# Bacteroides thetaiotaomicron grown on soy protein versus glucose [1-263 of 527]

Bacteroides thetaiotaomicron was grown anaerobically in a defined minimal medium with either soy protein or glucose as the sole carbon source. The soy protein was the same ingredient used in defined mouse diets and was pre-solubilized in dilute sodium hydroxide. Bacteroides cannot readily grow on protein alone, but it can use glycans attached to proteins or carried along with them through its polysaccharide utilization loci.

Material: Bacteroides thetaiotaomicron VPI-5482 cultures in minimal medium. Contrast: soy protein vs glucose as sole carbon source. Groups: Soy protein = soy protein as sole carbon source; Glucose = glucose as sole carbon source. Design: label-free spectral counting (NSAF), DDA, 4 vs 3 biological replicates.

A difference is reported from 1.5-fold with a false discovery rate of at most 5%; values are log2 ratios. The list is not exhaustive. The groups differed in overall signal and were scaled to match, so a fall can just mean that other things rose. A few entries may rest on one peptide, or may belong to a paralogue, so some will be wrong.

Of 1896 proteins tested, 319 were higher and 208 lower in “Soy protein” than in “Glucose”.

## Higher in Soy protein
symbol	name	log2_fold_change	q
BT_3985	Lipoprotein	+7.3	2e-07
BT_3983	SusC homolog	+6.9	2e-07
susB	Glucan 1,4-alpha-glucosidase SusB	+5.7	2e-06
BT_1973	Glutamate dehydrogenase	+5.2	1e-05
BT_3988	Putative peptidoglycan bound protein	+4.8	3e-05
BT_1032	Alpha-1,2-mannosidase family protein	+4.2	0.0003
BT_3990	Putative alpha-1,2-mannosidase	+4.2	7e-05
BT_1529	Two-component system response regulator	+4.1	3e-06
BT_0506	Beta-hexosaminidase	+3.9	0.0001
BT_2167	Tetracycline resistance protein TetQ	+3.8	2e-06
BT_0350	Xylulose kinase (Xylulokinase)	+3.8	0.0001
BT_3994	Putative alpha-1,2-mannosidase	+3.7	0.0001
BT_0356	Aldose 1-epimerase (EC 5.1.3.3)	+3.4	3e-05
BT_0488	2-dehydro-3-deoxygluconokinase	+3.3	0.0001
BT_1449	Biotin carboxylase (EC 6.3.4.14) (Acetyl-coenzyme A carboxylase biotin carboxylase subunit A)	+3.3	3e-05
BT_1210	Cytochrome D ubiquinol oxidase subunit I	+3.3	0.0003
BT_2034	Two-component system response regulator	+3.3	9e-05
fucI	L-fucose isomerase	+3.1	0.0001
BT_1196	Pyruvate carboxylase subunit B	+3.0	9e-05
glaB	Alpha-1,3-galactosidase B	+3.0	0.001
BT_1819	Winged helix-turn-helix domain-containing protein	+2.9	0.0001
BT_2360	Transcriptional regulator	+2.9	0.0002
BT_3868	Beta-N-hexosaminidase, glycosyl hyrolase family 20	+2.9	0.0003
bioD	ATP-dependent dethiobiotin synthetase BioD (EC 6.3.3.3) (DTB synthetase) (DTBS) (Dethiobiotin synthase)	+2.9	0.001
BT_0902	DNA-binding protein	+2.8	4e-05
BT_1731	DUF4924 family protein	+2.8	6e-05
araA	L-arabinose isomerase	+2.8	0.0004
BT_0925	ABC transporter, ATP-binding protein	+2.7	0.001
BT_1450	Propionyl-CoA carboxylase beta chain	+2.7	0.0001
BT_4240	APH domain-containing protein	+2.7	0.009
BT_2008	YicC-like family protein	+2.6	0.0003
BT_3767	Lactaldehyde reductase	+2.6	0.0003
BT_4395	O-GlcNAcase BT_4395	+2.6	0.001
BT_0644	Pyruvate, phosphate dikinase (EC 2.7.9.1)	+2.6	2e-05
BT_3305	Fructokinase	+2.6	0.0009
BT_0459	Beta-hexosaminidase	+2.6	5e-05
rnfB	Ion-translocating oxidoreductase complex subunit B (EC 7.-.-.-) (Rnf electron transport complex subunit B)	+2.5	0.003
BT_3904	Putative multidrug resistance protein	+2.5	0.0002
BT_1696	Oxaloacetate decarboxylase beta chain	+2.5	0.0005
atpH	ATP synthase subunit delta	+2.5	0.0003
BT_1033	1,4-beta-mannosyl-N-acetylglucosamine phosphorylase	+2.4	0.0001
BT_3801	RteB, two-component system response regulator	+2.4	0.02
BT_2274	Translation initiation factor IF-2	+2.4	0.002
ung	Uracil-DNA glycosylase	+2.3	0.0005
BT_3958	SusC homolog	+2.3	0.001
BT_1842	Alpha-L-fucosidase	+2.3	0.002
BT_3899	Transcriptional regulator	+2.2	0.0009
BT_4241	beta-galactosidase (EC 3.2.1.23) (Lactase)	+2.2	0.001
BT_1332	Pyridoxal phosphate homeostasis protein (PLP homeostasis protein)	+2.2	0.002
BT_4305	Putative alpha-amylase	+2.2	0.0001
BT_0458	Beta-mannosidase	+2.2	0.009
BT_4304	Glycoside transferase family 4	+2.2	9e-05
BT_2389	Putative transport protein	+2.2	0.02
BT_4243	Glycosyl hydrolase family 109 protein 1	+2.1	0.001
BT_3638	Na+/H+ anti-porter	+2.1	0.002
uxaC	Uronate isomerase	+2.1	0.0003
BT_1624	Putative secreted sulfatase	+2.1	0.005
BT_3905	Putative alkaline protease aprF	+2.1	0.0002
BT_3686	Neuraminidase	+2.1	0.006
BT_2690	Histidine ammonia-lyase (EC 4.3.1.3)	+2.0	0.009
sucD	Succinate--CoA ligase	+2.0	0.0004
rnfG	Ion-translocating oxidoreductase complex subunit G (EC 7.-.-.-) (Rnf electron transport complex subunit G)	+2.0	0.03
rsmI	Ribosomal RNA small subunit methyltransferase I (EC 2.1.1.198) (16S rRNA 2'-O-ribose C1402 methyltransferase) (rRNA (cytidine-2'-O-)-methyltransferase RsmI)	+2.0	0.01
BT_4011	site-specific DNA-methyltransferase (adenine-specific) (EC 2.1.1.72)	+1.9	0.009
BT_1879	Protease IV	+1.9	0.003
BT_1528	histidine kinase (EC 2.7.13.3)	+1.9	0.002
BT_4682	Glycoside hydrolase family 95	+1.9	0.02
rlmN	Probable dual-specificity RNA methyltransferase RlmN	+1.9	0.02
BT_4293	AAA-ATPase_like domain-containing protein	+1.9	0.02
BT_0792	Xylulose kinase (Xylulokinase)	+1.9	0.01
BT_1301	ATP synthase subunit E	+1.9	0.0005
BT_3340	Beta-galactosidase (EC 3.2.1.23) (Lactase)	+1.9	0.002
rnfC	Ion-translocating oxidoreductase complex subunit C (EC 7.-.-.-) (Rnf electron transport complex subunit C)	+1.9	0.002
AB6-1_Cage3_bin.98_01916		+1.8	0.001
BT_0489	Putative gluconate aldolase	+1.8	0.002
BT_3355	Putative auxin-regulated protein	+1.8	0.01
BT_4194	Putative integral membrane protein	+1.8	0.003
BT_0901	Putative universal stress protein UspA	+1.8	0.0001
BT_4755	Putative two-component system sensor histidine kinase, putative heat shock protein	+1.8	0.02
BT_3902	Putative transport-related membrane protein	+1.8	0.01
BT_2253	Putative outer membrane protein TolC	+1.8	0.004
BT_4403	Putative anti-sigma factor	+1.8	0.03
BT_2527	Uridine kinase (Uridine monophosphokinase)	+1.8	0.009
BT_4756	Response regulatory domain-containing protein	+1.8	0.02

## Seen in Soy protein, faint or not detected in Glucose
gene	description	replicates_detected
BT_1535	ABC transporter ATP-binding protein	4/4
BT_3986	Putative patatin-like protein	4/4
BT_1536	ABC transporter permease	4/4
BT_3984	SusD homolog	4/4
BT_4667	Beta-galactosidase	4/4
BT_4670	SusD homolog	4/4
BT_4113	SusD homolog	4/4
BT_1530	Putative outer membrane protein OprM	4/4
susF	Outer membrane protein SusF	4/4
BT_4671	SusC homolog	4/4
BT_4668	Arabinogalactan endo-beta-1,4-galactanase (EC 3.2.1.89)	4/4
BT_1532	ABC transporter permease	4/4
BT_4114	SusC homolog	4/4
BT_4112	Putative Fibronectin	4/4
nrfA	Cytochrome c-552	4/4
BT_1533	Putative ABC transporter permease component	4/4
susE	Outer membrane protein SusE	4/4
BT_4669	DUF5114 domain-containing protein	4/4
BT_4710	Concanavalin A-like lectin/glucanase	4/4
BT_0361	SusD homolog	4/4
BT_1583	Thioredoxin domain-containing protein	4/4
susA	Neopullulanase SusA	4/4
BT_4407	Concanavalin A-like lectin/glucanase	4/4
BT_4707	SusC homolog	4/4
BT_2361	HTH cro/C1-type domain-containing protein	4/4
BT_4404	SusC homolog	4/4
BT_4708	SusD homolog	4/4
BT_3682	DUF4361 domain-containing protein	4/4
BT_3679	IPT/TIG domain-containing protein	4/4
BT_2693	glutamate formimidoyltransferase (EC 2.1.2.5)	4/4
BT_2119	Transmembrane protein, possibly involved in transport	4/4
BT_0348	Alpha-L-arabinofuranosidase	4/4
BT_3991	Putative alpha-1,2-mannosidase	4/4
BT_1554	Alanine dehydrogenase (EC 1.4.1.1)	4/4
BT_4187	Exo-poly-alpha-D-galacturonosidase	4/4
BT_0362	SusC homolog	4/4
BT_0683	Alpha-glucosidase	4/4
BT_4711	F5/8 type C domain-containing protein	4/4
BT_0360	Putative arabinan endo-1,5-alpha-L-arabinosidase	4/4
BT_0363	SusD homolog	4/4
BT_3979	Putative methyltransferase	4/4
BT_4406	Putative secreted endoglycosidase	4/4
BT_0364	SusC homolog	4/4
BT_3529	Aldose 1-epimerase (EC 5.1.3.3)	4/4
BT_1464	Putative acetyltransferase, (GNAT) family	4/4
BT_1414	Alginate_exp domain-containing protein	4/4
BT_4405	SusD homolog	4/4
BT_2118	Transporter, AcrB/D/F family	4/4
BT_0013	PBECR2 domain-containing protein	4/4
BT_1274	L-fuculose-1-phosphate aldolase	4/4
BT_4709	Glycoside hydrolase family 18	4/4
BT_0354	NUDIX family hydrolase	4/4
pth	Peptidyl-tRNA hydrolase	4/4
BT_0816	DoxX-like protein	4/4
BT_0815	DUF3332 domain-containing protein	4/4
BT_2018	Phosphoesterase (EC 3.1.4.-)	4/4
BT_4108	Glycoside hydrolase family 15	4/4
BT_3185	PH domain-containing protein	4/4
BT_0484	SusD homolog	4/4
hppA	Putative K(+)-stimulated pyrophosphate-energized sodium pump	4/4
BT_3654	Beta-galactosidase	4/4
smpB	SsrA-binding protein	4/4
BT_3115	Putative proline dehydrogenase/delta-1-pyrroline-5-carboxylate dehydraogenase	4/4
BT_3673	TonB	4/4
BT_3655	Arabinosidase	4/4
BT_3657	Alpha-L-arabinofuranosidase A	4/4
BT_0135	HipA_2 domain-containing protein	4/4
BT_1078	UPF0301 protein BT_1078	4/4
BT_1283	Putative patatin-like protein	4/4
BT_4532	DUF5405 domain-containing protein	4/4
BT_1625	Putative exported fucosidase	4/4
BT_1037	Concanavalin A-like lectin/glucanase	4/4
rhaA	L-rhamnose isomerase	4/4
BT_3209	SAM dependent methyltransferase-like protein	4/4
BT_4202	Lipocalin-like domain-containing protein	4/4
BT_1235	AraC-type transcription regulator	4/4
BT_0365	Concanavalin A-like lectin/glucanase	4/4
susG	Alpha-amylase SusG	4/4
BT_4250	RNA polymerase ECF-type sigma factor	4/4
BT_3661	Alpha-glucosidase	4/4
BT_0483	SusC homolog	4/4
BT_1482	Two-component system response regulator	4/4
BT_1272	FucR	4/4

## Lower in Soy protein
gene	description	log2_fold_change	q
BT_0147	Lipoprotein	-3.6	0.0003
BT_1956	Putative cell surface protein	-3.5	0.0003
BT_3840	Putative RNA-binding protein rbpA	-3.3	3e-05
BT_1486	Quinoprotein amine dehydrogenase-like protein	-3.2	0.0001
BT_1490	YncE family protein	-3.0	0.002
BT_2233	DUF4834 family protein	-2.7	0.004
BT_1085	Putative lipoprotein	-2.5	0.002
dut	Deoxyuridine 5'-triphosphate nucleotidohydrolase	-2.4	0.0003
BT_3398	Putative lipoprotein	-2.3	0.007
BT_1869	Transposase	-2.2	0.003
BT_2159	Putative oxidoreductase	-2.2	0.001
BT_1487	Quinonprotein alcohol dehydrogenase-like protein	-2.2	0.0006
BT_3629	Lipoprotein	-2.2	0.005
BT_2261	Lipid-binding hydrolase	-2.1	0.02
rpmE2	Large ribosomal subunit protein bL31B	-2.1	0.001
BT_0334	Tetratricopeptide repeat protein	-2.0	0.001
BT_2259	Putative lipoprotein	-1.9	0.02
BT_1955	Putative cell wall biogenesis protein	-1.9	0.0001
BT_1998	Anaerobic ribonucleoside-triphosphate reductase	-1.9	0.0006
BT_2043	DUF6249 domain-containing protein	-1.9	0.002
BT_1915	Biotin carboxylase (EC 6.3.4.14) (Acetyl-coenzyme A carboxylase biotin carboxylase subunit A)	-1.9	0.001
rhaB	Rhamnulokinase	-1.8	0.04
BT_0854	DNA methylase	-1.8	0.006
rpmG	Large ribosomal subunit protein bL33	-1.7	0.004
rpsL	Small ribosomal subunit protein uS12	-1.7	0.009
AB6-1_Cage3_bin.98_01890		-1.7	0.04
BT_0498	Calycin-like beta-barrel domain-containing protein	-1.7	0.03
BT_0988	Magnesium-transporting ATPase, P-type 1 (EC 7.2.2.14) (Mg(2+) transport ATPase, P-type 1)	-1.7	0.04
BT_2402	Phosphoglycerate mutase	-1.7	0.02
BT_4677	PepSY_like domain-containing protein	-1.7	0.01
BT_2812	Alkyl hydroperoxide reductase C (EC 1.11.1.26) (Peroxiredoxin) (Thioredoxin peroxidase)	-1.7	0.0002
BT_0329	Ketoisovalerate oxidoreductase subunit vorA	-1.6	0.0005
rplO	Large ribosomal subunit protein uL15	-1.6	0.0003
leuB	3-isopropylmalate dehydrogenase	-1.6	0.001
BT_0517	Flavodoxin	-1.6	0.02
frr	Ribosome-recycling factor	-1.6	0.0006
BT_3724	Cationic outer membrane protein	-1.6	0.0002
BT_2409	Putative TonB-dependent outer membrane protein	-1.6	0.0001
BT_2007	TsaD domain-containing protein	-1.5	0.008
AB5-1_Cage1_bin.90_00587	Uroporphyrinogen-III synthase HemD, putative	-1.5	0.0006
BT_1924	Putative metal-dependent hydrolase	-1.5	0.005
BT_1952	Fe3+ ABC transporter, periplasmic iron-binding protein	-1.5	0.004
BT_2207	tRNA threonylcarbamoyladenosine biosynthesis protein TsaE (t(6)A37 threonylcarbamoyladenosine biosynthesis protein TsaE)	-1.5	0.003
rbfA	Ribosome-binding factor A	-1.5	0.0006
BT_2268	SusC homolog	-1.5	0.001
BT_2269	SusD homolog	-1.5	0.004
gmd	GDP-mannose 4,6-dehydratase (EC 4.2.1.47) (GDP-D-mannose dehydratase)	-1.5	0.0004
BT_1953	Putative TonB-linked outer membrane receptor	-1.5	0.009
BT_1435	YtxH domain-containing protein	-1.5	0.009
infA	Translation initiation factor IF-1	-1.4	0.007
BT_1104	Small heat shock protein	-1.4	0.0004
BT_4738	Formate acetyltransferase (EC 2.3.1.54) (Pyruvate formate-lyase)	-1.4	0.0004
BT_3942	Thioesterase superfamily protein	-1.4	0.02
BT_1456	Thioredoxin (TRX)	-1.4	0.002
psd	Phosphatidylserine decarboxylase proenzyme	-1.4	0.009
recX	Regulatory protein RecX	-1.4	0.006
BT_1194	Outer membrane protein, OmpA family	-1.4	0.002
BT_3936	prephenate dehydratase (EC 4.2.1.51)	-1.4	0.006
BT_0149	Peptidase	-1.4	0.002
clpP	ATP-dependent Clp protease proteolytic subunit	-1.4	0.002
BT_0898	ATP-dependent Clp protease	-1.4	0.003
BT_3723	Putative outer membrane protein OmpH	-1.3	0.002
BT_0250	Dihydroorotase (DHOase)	-1.3	0.007
BT_3358	3-oxoacyl-[acyl-carrier-protein] synthase 2 (EC 2.3.1.179)	-1.3	0.0004
rimP	Ribosome maturation factor RimP	-1.3	0.005
BT_0151	DUF2007 domain-containing protein	-1.3	0.03
BT_3073	tRNA-dihydrouridine synthase (EC 1.3.1.-)	-1.3	0.02
BT_4563	Calcium-binding protein P	-1.3	0.01
BT_3630	Putative lipoprotein	-1.3	0.05
dapL	LL-diaminopimelate aminotransferase	-1.2	0.04
nusA	Transcription termination/antitermination protein NusA	-1.2	0.001
rpsJ	Small ribosomal subunit protein uS10	-1.2	0.003
BT_1365	DUF3127 domain-containing protein	-1.2	0.008
BT_1685	Lactoylglutathione lyase and related protein	-1.2	0.002
BT_1152	D-3-phosphoglycerate dehydrogenase	-1.2	0.002
BT_0187	Possible Pirin family protein	-1.2	0.01
BT_0807	DnaK suppressor protein, putative	-1.2	0.008
BT_1007	Putative lipoprotein	-1.2	0.02
BT_3760	argininosuccinate synthase (EC 6.3.4.5) (Citrulline--aspartate ligase)	-1.2	0.002
BT_4188	Enoyl-[acyl-carrier-protein] reductase	-1.2	0.005
BT_0574	RNA polymerase Rpb6	-1.2	0.02
BT_0914a	DUF4295 domain-containing protein	-1.2	0.003
BT_1914	Thioredoxin	-1.1	0.003

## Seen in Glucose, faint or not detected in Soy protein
gene	description	replicates_detected
BT_0784	Putative RNA-binding protein	3/3
BT_1488	Putative cell surface protein	3/3
BT_2479	Iron-regulated protein A	3/3
AB6-1_Cage3_bin.98_02252		3/3
BT_0656	RHS repeat protein	3/3
BT_0923	Putative periplasmic protein	3/3
BT_1614	Conserved domain protein	3/3
BT_3926	Putative peptidase	3/3
BT_1820	Pyruvate dehydrogenase	3/3
BT_1197	RNA polymerase ECF-type sigma factor	3/3
truA	tRNA pseudouridine synthase A	3/3
BT_2063	PepSY domain-containing protein	3/3
BT_0241	DUF3244 domain-containing protein	3/3

Soy induces the BT_4667–BT_4671 locus, whose arabinogalactan endo-beta-1,4-galactanase acts on plant pectic galactan, along with L-arabinose isomerase and xylulose kinase. This pattern suggests the soy preparation carries residual plant cell-wall polysaccharides. The BT_3983–BT_3994 locus, which has alpha-1,2-mannosidases suited to high-mannose N-glycans, is also strongly raised.